**CG10550 Uncharacterized protein, isoform B in Drosophila melanogaster**

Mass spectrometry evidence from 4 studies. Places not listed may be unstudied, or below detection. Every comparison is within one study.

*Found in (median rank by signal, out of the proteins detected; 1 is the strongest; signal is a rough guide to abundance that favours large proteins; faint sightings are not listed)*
- whole body: #1200 of 3100 (1 study)
- female reproductive tract: #870 of 1700 (1 study)
- midgut: #830 of 1400 (1 study)
- S2R+ cells: #2400 of 4200 (1 study)

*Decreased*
- Drosophila S2R+ cells | Fl(2)d knockdown vs lacZ control knockdown | 2.2x (n=4)